Pogo transposable element with KRAB domain (POGK), Homo sapiens [Q9P215]

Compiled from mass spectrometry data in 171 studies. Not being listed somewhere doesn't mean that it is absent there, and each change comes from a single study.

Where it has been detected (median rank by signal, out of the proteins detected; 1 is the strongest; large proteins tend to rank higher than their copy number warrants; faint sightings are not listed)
NCI-H929 cells; #2100 of 8500 (1 study)
lymphoma cell lines; #2300 of 9100 (1 study)
LPS141 cells; #2300 of 8200 (1 study)
JJN-3 cells; #3100 of 8400 (1 study)
OCI-AML2 cells; #1800 of 2700 (1 study)
LNCaP AI cells; #2800 of 6700 (1 study)
diffuse intrinsic pontine glioma cells; #2300 of 4100 (1 study)
DAOY cells; #3000 of 7000 (1 study)
D283 Med cells; #3500 of 9600 (1 study)
T-ALL cells; #3200 of 7500 (1 study)
EBC-1 cells; #3100 of 7100 (1 study)
neural progenitor cells; #3000 of 6700 (2 studies, 3000 to 3100)
medulloblastoma tumor; #3400 of 8300 (1 study)
cancer cell lines; #3300 of 7300 (1 study)
MEL202 R625G-DEG cells; #3400 of 7900 (1 study)
BLM cells; #3400 of 7700 (1 study)
SK-N-BE(2) cells; #3000 of 6000 (1 study)
IMR-90 cells; #3400 of 7500 (1 study)
MDA-MB-468 cells; #4200 of 11000 (1 study)
1321N1 cells; #4300 of 11000 (1 study)
prostate cancer cells; #4000 of 9600 (1 study)
MD55A3 cells; #3600 of 7700 (1 study)
KM12C cells; #3400 of 6800 (1 study)
glioma stem cells; #3900 of 8500 (2 studies, 3200 to 4600)
MIA PaCa-2 cells; #3300 of 6100 (3 studies, 3300 to 4800)
exocrine pancreas; #3500 of 6700 (1 study)
medulloblastoma; #3700 of 7700 (2 studies, 3400 to 4100)
HLE-B3 cells; #3000 of 4600 (1 study)
neurons; #3400 of 5800 (1 study)
melanoma cells; #3800 of 7400 (1 study)
OCI-AML3 cells; #3200 of 5200 (2 studies, 2200 to 4200)
RKO cells; #3800 of 7300 (1 study)
HEK293 cells; #4000 of 7900 (4 studies, 2400 to 5400)
PANC-1 cells; #4200 of 8500 (2 studies, 3100 to 5300)
NB1 cells; #4200 of 8300 (2 studies, 2600 to 5700)
double-positive cells; #3500 of 5800 (1 study)
A375 cells; #4100 of 8000 (5 studies, 3400 to 5600)
Ramos cells; #3800 of 6800 (1 study)
Jurkat cells; #4000 of 7600 (4 studies, 3400 to 5400)
NCI-H2030 cells; #4200 of 7900 (1 study)
K029A cells; #3700 of 6300 (1 study)
Merkel cell carcinoma xenograft tumor (Homo sapiens with Mus musculus); #4900 of 11000 (1 study)
TIG-3 cells; #3900 of 6700 (1 study)
cultured breast cell line; #4000 of 6900 (1 study)
OPM-2 cells; #4300 of 8100 (1 study)
SK-MEL-147 cells; #4300 of 8000 (1 study)
iPSC-derived neuronal cells; #4200 of 7600 (1 study)
ovarian clear cell carcinoma cells; #3800 of 6100 (1 study)
Mast97 cells; #4600 of 8700 (1 study)
22Rv1 cells; #4200 of 7300 (1 study)
telencephalic organoids; #3800 of 5900 (1 study)
SW620 cells; #4200 of 7300 (2 studies, 4100 to 4300)
KBM-7 cells; #4300 of 7500 (1 study)
SW480 cells; #4400 of 7900 (3 studies, 4400 to 5800)
HT-1080 cells; #4500 of 8200 (3 studies, 2800 to 5800)
MAST109 cells; #4700 of 8700 (1 study)
MM.1S cells; #4400 of 7600 (2 studies, 4000 to 4800)
SK-MEL-2 cells; #4500 of 8000 (1 study)
iPSC-derived neural cells; #4600 of 8300 (1 study)
MCF-7 cells; #4500 of 7800 (9 studies, middle half 4000 to 4800)
T47D cells; #3800 of 5600 (1 study)
HEK293T cells; #4600 of 8000 (10 studies, middle half 4100 to 4900)
cerebral organoids; #4500 of 7800 (1 study)
OCI-Ly1 cells; #4600 of 7900 (1 study)
LP-1 cells; #4600 of 8100 (1 study)
NCI-H1975 cells; #4600 of 7900 (1 study)
Huh7 cells; #5400 of 11000 (1 study)
giant cell tumor of bone cells; #4400 of 7000 (1 study)
SH-SY5Y cells; #4700 of 8000 (10 studies, middle half 4300 to 5200)
MV4-11 cells; #4700 of 8100 (2 studies, 3600 to 5700)
SEM cells; #4700 of 8100 (1 study)
THP-1 cells; #4000 of 5900 (4 studies, 2800 to 4300)
LS1034 cells; #4700 of 7900 (1 study)
A431 cells; #4700 of 7900 (1 study)
KCNR cells; #5000 of 8700 (1 study)
osteosarcoma cells; #4500 of 7100 (1 study)
THP-1 macrophages; #4500 of 7100 (1 study)
GSC456 glioblastoma stem cells; #4500 of 7000 (1 study)
embryonic stem cells; #5200 of 9300 (2 studies, 5000 to 5300)
THP-1 macrophages (Homo sapiens with Vaccinia virus); #4600 of 7200 (1 study)
HCT116 cells; #5100 of 8800 (4 studies, 4500 to 5300)
TEX cells; #4400 of 6800 (1 study)
SK-MEL-28 cells; #5700 of 11000 (1 study)
NALM-6 cells; #4900 of 8100 (1 study)
DLD-1 cells; #5400 of 9300 (2 studies, 4900 to 5800)
K562 cells; #4800 of 7500 (3 studies, 1300 to 5300)
U2OS cells; #5000 of 8000 (5 studies, 4000 to 6200)
iPSC-derived astrocytes (Homo sapiens with JC polyomavirus); #4800 of 7600 (1 study)
hESC-derived organoids; #4700 of 7200 (1 study)
iPSC-derived cardiac cells; #4600 of 6800 (1 study)
BT-20 cells; #5100 of 8100 (1 study)
ARPE-19 cells; #5100 of 8300 (1 study)
skin tumor; #4500 of 6500 (1 study)
Hep3B2.1-7 cells; #4600 of 6600 (1 study)
HAP1 cells; #4800 of 7200 (5 studies, 3200 to 5900)
SNU-C5 cells; #5000 of 8000 (1 study)
induced pluripotent stem cells; #5300 of 8800 (2 studies, 4800 to 5900)
mobilized peripheral blood CD34+ cells; #5200 of 8300 (1 study)
BT-549 cells; #4800 of 7200 (2 studies, 4800 to 4900)
SNU-C5 cells (Homo sapiens with Escherichia coli); #5400 of 9100 (1 study)
A549 cells; #5100 of 8100 (4 studies, 3800 to 5600)
MEG-01 cells; #5000 of 7400 (1 study)
PSN1 cells; #5400 of 8900 (1 study)
induced neurons; #5400 of 8700 (2 studies, 5000 to 5800)
Calu-3 cells (Homo sapiens with Severe acute respiratory syndrome coronavirus 2); #5000 of 7400 (1 study)
glioblastoma cells; #4900 of 7200 (1 study)
MDA-MB-231 cells; #5700 of 9500 (2 studies, 5000 to 6300)
foreskin fibroblasts; #5600 of 9000 (1 study)
HT-29 cells; #5800 of 9400 (2 studies, 5200 to 6400)
embryoid bodies; #5900 of 9500 (1 study)
iPSC-derived cardiomyocytes; #6300 of 11000 (1 study)
lung; #6000 of 9800 (2 studies, 5500 to 6500)
SU.86.86 cells; #5400 of 7900 (1 study)
lentoid bodies; #5700 of 8700 (1 study)
LS180 cells; #6400 of 11000 (1 study)
trophectoderm-like cells; #5800 of 8600 (1 study)
HaCaT cells; #5900 of 9000 (2 studies, 5400 to 6400)
Flp-In T-REx 293 cells; #5800 of 8300 (1 study)
HUVEC; #5900 of 8500 (1 study)

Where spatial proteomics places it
nucleus; NCI-H1568 cells, NCI-H1975 cells, NCI-H2009 cells, NCI-H727 cells
cytosol (UniProt gives nucleus); U2OS cells

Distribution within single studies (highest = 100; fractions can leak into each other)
SK-N-AS cells 100, HEK293T cells 67, CAL-33 cells 50, Jurkat cells 24
LPS141 cells 100, BLM cells 48, Jurkat cells 43, NCI-H2030 cells 33, down to K562 cells 19
fractions of neural stem cells: cytosol 100, whole 58, nucleus 35

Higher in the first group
human 22Rv1 prostate cancer cells vs human RWPE-1 benign prostate epithelial cells; 22Rv1 prostate cancer cells vs benign RWPE-1 cells, both in MEM: 2.8× (n=3)
human clear cell renal cell carcinoma (ccRCC) cell line cells; STBD1 siRNA knockdown vs control siRNA: 1.8× (n=3)
H9 human embryonic stem cells differentiating into induced neurons by NGN2 induction; day 4 vs day 0 of neuronal differentiation: 1.3× (n=2)
H9 human embryonic stem cells differentiating into induced neurons by NGN2 induction; day 6 vs day 0 of neuronal differentiation: 1.6× (n=2)
H9 human embryonic stem cells differentiating into induced neurons by NGN2 induction; day 10 vs day 0 of neuronal differentiation: 1.3× (n=2)
H9 human embryonic stem cells differentiating into induced neurons by NGN2 induction; day 12 vs day 0 of neuronal differentiation: 1.4× (n=2)
human iPSC-derived cells carrying doxycycline-inducible NGN2, cultured feeder-free; day 7 of neuronal induction vs undifferentiated iPSCs: 1.6× (n=3)
human iPSC-derived cells carrying doxycycline-inducible NGN2, cultured feeder-free; day 14 of neuronal induction vs undifferentiated iPSCs: 2× (n=3)
human induced pluripotent stem cells 201B7 vs human dermal fibroblasts HDF1388 in culture; iPSC 201B7 vs parental dermal fibroblasts: 2.4× (n=3)
human LNCaP prostate cancer cells vs human RWPE-1 benign prostate epithelial cells; LNCaP prostate cancer cells vs benign RWPE-1 cells, both in MEM: 2× (n=3)
human PC3 prostate cancer cells vs human RWPE-1 benign prostate epithelial cells; PC3 prostate cancer cells vs benign RWPE-1 cells, both in MEM: 2× (n=3)
human SH-SY5Y neuroblastoma cells; heterozygous USP7 knockout vs wild type, undifferentiated: 1.6× (n=3)
human SH-SY5Y neuroblastoma cells; differentiated vs undifferentiated, wild type: 1.5× (n=3)

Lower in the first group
human A375 melanoma cells; gemcitabine (20 nM, 24 h) vs untreated: 1.5× (n=3)
BRAF-inhibitor-resistant human A375R melanoma cells selected with PLX4032; CR-1-31-B (10 nM, 36 h) vs DMSO: 1.6× (n=4)
human BT474 breast cancer cells; 20 µM E2 vs untreated: 2× (n=4)
differentiated epithelial cells of human colon organoids grown in vitro vs stem cells of human colon organoids grown in vitro; differentiated cells vs stem cells: 1.7× (n=3)
human foreskin fibroblast line hFF; SBDS siRNA vs AllStars control siRNA, 2 days: 1.5× (n=3)
patient-derived GNS166 glioma stem cells cultured as adherent neural stem cell cultures; 5 µM FRB56 vs untreated: 1.8× (n=4)
human HCCLM3 hepatocellular carcinoma cells; TGFB1 (10 ng/mL, 48 h) vs untreated: 2.2× (n=3)
human HCT116 colorectal cancer cells; BRG1 knockout after 8 months vs early time point: 1.4× (n=2)
human HT-1080 fibrosarcoma cells; elesclomol with CuCl2 vs vehicle (DMSO): 1.4× (n=3)
NP-40-insoluble fraction of human IMR90 lung fibroblasts; replicative senescent vs proliferative: 1.8× (n=4)
NP-40-insoluble fraction of human IMR90 lung fibroblasts; replicative senescent vs proliferative, both ATP-supplemented: 1.5× (n=4)
NP-40-soluble fraction of human IMR90 lung fibroblasts; replicative senescent vs proliferative: 1.5× (n=4)
proliferative early-passage human IMR90 lung fibroblasts; Inflachromene (5 days) vs untreated: 2× (n=3)
proliferative early-passage human IMR90 lung fibroblasts; DMAG-17 (3 days) vs untreated: 2.7× (n=3)
human iPSC-derived cardiomyocytes; day 60 vs day 5 of maturation, wild type: 6.2× (n=3)
human iPSC-derived cardiomyocytes; day 60 vs day 5 of maturation, cTnC D65A mutant: 11× (n=3)
human KOLF2.1J iPSCs differentiated into neurons in culture; day 28 of neuronal differentiation vs undifferentiated iPSCs: 4.4× (n=5)
human Ff-I01 iPSCs differentiated into hepatocyte-like cells in 2D culture; day 11 of differentiation vs day 0 iPSCs: 1.4× (n=3)
human Ff-I01 iPSCs differentiated into hepatocyte-like cells in 2D culture; day 13 of differentiation vs day 0 iPSCs: 1.7× (n=3)
human Ff-I01 iPSCs differentiated into hepatocyte-like cells in 2D culture; day 17 of differentiation vs day 0 iPSCs: 2.7× (n=2)
human Ff-I01 iPSCs differentiated into hepatocyte-like cells in 2D culture; day 21 of differentiation vs day 0 iPSCs: 2.7× (n=3)
human LNCaP cells grown in charcoal-stripped serum medium; 10 nM R1881 vs ethanol vehicle: 2.9× (n=3)
human LNCaP cells; compound T (48 h) vs DMSO: 1.6× (n=3)
human MDA-MB-231 breast cancer cells; palbociclib (7 days) vs DMSO, in serum-containing medium: 2.1× (n=2)
human MDA-MB-231 breast cancer cells; palbociclib (7 days) vs DMSO, serum-free medium for the last 24 h: 1.6× (n=3)
human MDA-MB-231 triple-negative breast cancer cells; radioresistant vs parental (radiosensitive): 4.2× (n=3)
human MM.1S multiple myeloma cells; E14 (1 µM, 18 h) vs DMSO: 1.7× (n=4)
human PANC-1 pancreatic cancer cells; RMC-7977 (168 h) vs DMSO: 1.5× (n=3)
pancreatic cells differentiated in vitro from human embryonic stem cell line HUES8; day 59 duct-like organoids vs day 13 pancreatic progenitors: 1.7× (n=3)
human ReNcell neural stem cells differentiated into neurons; day 3 vs day 0 of neuronal induction, 2D culture: 1.3× (n=2)
human ReNcell neural stem cells differentiated into neurons; day 8 vs day 0 of neuronal induction, 2D culture: 1.5× (n=2)
human ReNcell neural stem cells differentiated into neurons; day 18 vs day 0 of neuronal induction, 2D culture: 1.7× (n=2)
human ReNcell neural stem cells differentiated into neurons; day 3 vs day 0 of neuronal induction, 3D culture: 1.3× (n=2)
human SH-SY5Y neuroblastoma cells; differentiation for 10 days vs undifferentiated, wild type: 2× (n=3)

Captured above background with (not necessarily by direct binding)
streptavidin pull-downs of biotinylated proteins from human A549 cells expressing BRD9-TurboID vs streptavidin pull-downs of biotinylated proteins from human A549 cells expressing mCherry-TurboID; BRD9-TurboID vs mCherry-TurboID control: quantified only in BRD9 untreated (n=3)
streptavidin pull-downs from human HEK293T cells transiently expressing BirA* fusion proteins; BirA*-CoREST1 pull-down vs BirA*-NLS: 2.6× (n=3)
BioID streptavidin pull-downs from human HEK293T cells; TRMT112-BirA* pull-down vs BirA* alone: 4.1× (n=5)
BioID streptavidin pull-downs from human HEK293T cells; TRMT112-BirA* pull-down vs eGFP-BirA*: 2.8× (n=5)
streptavidin pull-downs of biotinylated proteins from human RKO cells expressing TurboID-TRIM52 vs streptavidin pull-downs of biotinylated proteins from human RKO cells expressing TurboID-EGFP; TurboID-TRIM52 pull-down vs TurboID-EGFP pull-down, both untreated: quantified only in TRIM52 untreated (n=3)
immunoprecipitates from human U2OS cells; anti-SUMO2/3 IP vs control IgG IP, in wild-type cells: quantified only in WT SUMO2/3 IP (n=3)
immunoprecipitates from human U2OS cells; anti-SUMO2/3 IP vs control IgG IP, in SENP3 knockout cells: quantified only in KO SUMO2/3 IP (n=3)

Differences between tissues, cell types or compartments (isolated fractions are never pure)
human neural stem cells; nucleus vs whole cell input: 1.6× lower (n=4)
human neural stem cells; nucleus vs cytosol: 2.7× lower (n=4)
Homo sapiens; hSYN1::dTomato+ neurons vs SOX2::EGFP+ progenitors at day 40: 1.3× lower (n=3)
Homo sapiens; islets vs exocrine tissue, non-pregnant: 2.4× lower (n=6)

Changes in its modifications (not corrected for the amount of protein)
S534 phosphorylation (Q9P215): human BL-2 Burkitt lymphoma cells; 30 min anti-IgM stimulation vs unstimulated, both with DMSO solvent: 1.7× lower (n=2)